== FKBP12 degradation before the bifunctional compound a1dj in human MV4-11 leukemia cells ==

MV4-11 acute myeloid leukemia cells were pretreated for 5 hours with the FKBP12-directed PROTAC 5a1 (100 nM) or with DMSO, then exposed to 10 nM a1dj for 2 hours. a1dj links a ligand for FKBP12 to one for BRD4. The study proposes that abundant intracellular FKBP12 traps such compounds and concentrates them inside cells.

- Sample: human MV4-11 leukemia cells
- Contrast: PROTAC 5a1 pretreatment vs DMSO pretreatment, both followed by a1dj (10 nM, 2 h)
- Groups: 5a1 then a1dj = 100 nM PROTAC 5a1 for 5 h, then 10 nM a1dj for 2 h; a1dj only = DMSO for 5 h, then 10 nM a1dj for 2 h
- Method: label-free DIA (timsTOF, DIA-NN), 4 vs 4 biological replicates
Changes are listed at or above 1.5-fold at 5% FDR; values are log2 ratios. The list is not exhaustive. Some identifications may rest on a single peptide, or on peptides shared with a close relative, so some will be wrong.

Of 6694 proteins compared, none was higher and 1 lower in “5a1 then a1dj” than in “a1dj only”.

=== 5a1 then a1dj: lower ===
Gene,Protein name,Log2 fold change,Same direction in
FKBP1A,Peptidyl-prolyl cis-trans isomerase FKBP1A,-3.7,4/4

FKBP12 (FKBP1A) falls about 13-fold.